## ACE2 Metallothionein expression activator in Saccharomyces cerevisiae [P21192]

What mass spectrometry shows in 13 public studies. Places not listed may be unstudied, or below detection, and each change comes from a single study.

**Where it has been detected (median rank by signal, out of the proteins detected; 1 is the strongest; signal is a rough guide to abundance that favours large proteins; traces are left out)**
* cultured cells: no. 2600 of 3900 (4 studies, 1400 to 3000)

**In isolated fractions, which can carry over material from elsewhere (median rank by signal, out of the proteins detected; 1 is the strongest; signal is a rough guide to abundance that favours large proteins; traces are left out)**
* cultured cells, chromatin: no. 1200 of 4600 (1 study)

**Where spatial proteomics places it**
* cytosol (UniProt gives nucleus): yeast cells

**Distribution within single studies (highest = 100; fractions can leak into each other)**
* fractions of cultured cells: 3,000 g pellet 100, 1,000 g pellet 94, 78,000 g pellet 91, 6,000 g pellet 63, down to 12,000 g pellet 37

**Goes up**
* wild-type Saccharomyces cerevisiae cells grown in SCD medium | rpn4 deletion vs wild type, both untreated | 2.2-fold (n=4)
* W303 Saccharomyces cerevisiae cells synchronized in G1 with alpha factor and released | nocodazole mitotic arrest (90 min) vs early S-phase (30 min) after release from G1 | 1.4-fold (n=3)
* haploid Saccharomyces cerevisiae cells grown in SCD medium | antimycin A vs no antimycin A, 20 h glucose starvation | 1.9-fold (n=4)

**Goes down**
* chromatin fraction of alpha-factor G1-arrested Saccharomyces cerevisiae cells | Zeocin vs untreated, in wild-type cells | 2-fold (n=3)
* haploid Saccharomyces cerevisiae cells grown in SCD medium | glucose starvation in SC medium for 20 h vs exponential growth in glucose medium | 1.8-fold (n=4)

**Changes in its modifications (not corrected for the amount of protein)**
* S122 phosphorylation (P21192): Saccharomyces cerevisiae BY4741 cells | starvation vs exponential growth | quantified only in Exponential (n=2)
* S249 phosphorylation (P21192): Saccharomyces cerevisiae cells grown in SD medium | 8 days of starvation vs exponential growth, both untreated | 32-fold lower (n=3)
* S249 phosphorylation (P21192): Saccharomyces cerevisiae cells grown in SD medium | heat shock vs exponential growth, both untreated | 1.7-fold lower (n=3)
* S249 and/or S253 phosphorylation (P21192): Saccharomyces cerevisiae BY4741 cells | starvation vs exponential growth | 24-fold lower (n=2)
* S253 phosphorylation (P21192): Saccharomyces cerevisiae cells grown in SD medium | 8 days of starvation vs exponential growth, both untreated | 32-fold lower (n=3)
* S253 phosphorylation (P21192): Saccharomyces cerevisiae cells grown in SD medium | heat shock vs exponential growth, both untreated | 1.7-fold lower (n=3)
* S303 phosphorylation (P21192): W303 Saccharomyces cerevisiae cells synchronized in G1 with alpha factor and released | nocodazole mitotic arrest (90 min) vs early S-phase (30 min) after release from G1 | 2.2-fold higher (n=3)
* S303 phosphorylation (P21192): Saccharomyces cerevisiae BY4741 cells | starvation vs exponential growth | quantified only in Exponential (n=2)
* S328 phosphorylation (P21192): Saccharomyces cerevisiae cells grown in synthetic dextrose complete medium | rapamycin for 1 h vs untreated, in npr1 deletion cells | 1.6-fold higher (n=3)
* S385 phosphorylation (P21192): W303 Saccharomyces cerevisiae cells synchronized in G1 with alpha factor and released | nocodazole mitotic arrest (90 min) vs early S-phase (30 min) after release from G1 | 1.7-fold higher (n=3)
* S390 phosphorylation (P21192): W303 Saccharomyces cerevisiae cells synchronized in G1 with alpha factor and released | nocodazole mitotic arrest (90 min) vs early S-phase (30 min) after release from G1 | 1.9-fold higher (n=3)
* S392 phosphorylation (P21192): W303 Saccharomyces cerevisiae cells synchronized in G1 with alpha factor and released | nocodazole mitotic arrest (90 min) vs early S-phase (30 min) after release from G1 | 1.9-fold higher (n=3)
* S399 phosphorylation (P21192): Saccharomyces cerevisiae wild-type cells grown in synthetic dextrose complete medium | nitrogen starvation vs exponential growth, wild type | 1.6-fold higher (n=6)
* S428 phosphorylation (P21192): W303 Saccharomyces cerevisiae cells synchronized in G1 with alpha factor and released | nocodazole mitotic arrest (90 min) vs early S-phase (30 min) after release from G1 | 3.5-fold higher (n=3)
* S428 phosphorylation (P21192): Saccharomyces cerevisiae BY4741 cells | starvation vs exponential growth | quantified only in Exponential (n=2)
* S482 phosphorylation (P21192): Saccharomyces cerevisiae wild-type cells grown in synthetic dextrose complete medium | nitrogen starvation vs exponential growth, wild type | 1.6-fold lower (n=6)
* S483 phosphorylation (P21192): Saccharomyces cerevisiae wild-type cells grown in synthetic dextrose complete medium | nitrogen starvation vs exponential growth, wild type | 1.6-fold lower (n=6)
* S709 phosphorylation (P21192): Saccharomyces cerevisiae cells grown in synthetic dextrose complete medium | rim15 deletion vs wild type, both treated with rapamycin for 1 h | 2.1-fold lower (n=3)
* S709 phosphorylation (P21192): Saccharomyces cerevisiae cells grown in SD medium | 8 days of starvation vs exponential growth, both untreated | 20-fold lower (n=3)
* S709 phosphorylation (P21192): Saccharomyces cerevisiae BY4741 cells | starvation vs exponential growth | 23-fold lower (n=2)
* S714 phosphorylation (P21192): Saccharomyces cerevisiae cells grown in synthetic dextrose complete medium | rim15 deletion vs wild type, both treated with rapamycin for 1 h | 2.9-fold higher (n=3)
* S714 phosphorylation (P21192): Saccharomyces cerevisiae cells grown in SD medium | 8 days of starvation vs exponential growth, both untreated | 20-fold lower (n=3)
* S714 phosphorylation (P21192): Saccharomyces cerevisiae wild-type cells grown in synthetic dextrose complete medium | nitrogen starvation vs exponential growth, wild type | 1.6-fold higher (n=6)
* S714 phosphorylation (P21192): Saccharomyces cerevisiae BY4741 cells | starvation vs exponential growth | 27-fold lower (n=2)
* S764 phosphorylation (P21192): W303 Saccharomyces cerevisiae cells synchronized in G1 with alpha factor and released | nocodazole mitotic arrest (90 min) vs early S-phase (30 min) after release from G1 | 2.2-fold lower (n=3)
* S80 phosphorylation (P21192): Saccharomyces cerevisiae BY4741 cells | starvation vs exponential growth | quantified only in Exponential (n=2)
* S88 phosphorylation (P21192): W303 Saccharomyces cerevisiae cells synchronized in G1 with alpha factor and released | nocodazole mitotic arrest (90 min) vs early S-phase (30 min) after release from G1 | 2.5-fold higher (n=3)
* T259 phosphorylation (P21192): Saccharomyces cerevisiae wild-type cells grown in synthetic dextrose complete medium | nitrogen starvation vs exponential growth, wild type | 1.7-fold lower (n=6)
* T259 phosphorylation (P21192): Saccharomyces cerevisiae BY4741 cells | starvation vs exponential growth | quantified only in Exponential (n=2)
* T422 phosphorylation (P21192): Saccharomyces cerevisiae cells grown in synthetic dextrose complete medium | rapamycin for 1 h vs untreated, in npr1 deletion cells | 1.7-fold higher (n=3)
* T422 phosphorylation (P21192): W303 Saccharomyces cerevisiae cells synchronized in G1 with alpha factor and released | nocodazole mitotic arrest (90 min) vs early S-phase (30 min) after release from G1 | 2.3-fold higher (n=3)
* T486 phosphorylation (P21192): Saccharomyces cerevisiae wild-type cells grown in synthetic dextrose complete medium | nitrogen starvation vs exponential growth, wild type | 1.6-fold lower (n=6)
* T563 phosphorylation (P21192): Saccharomyces cerevisiae wild-type cells grown in synthetic dextrose complete medium | nitrogen starvation vs exponential growth, wild type | 1.7-fold higher (n=6)
* T713 phosphorylation (P21192): Saccharomyces cerevisiae wild-type cells grown in synthetic dextrose complete medium | nitrogen starvation vs exponential growth, wild type | 1.5-fold higher (n=6)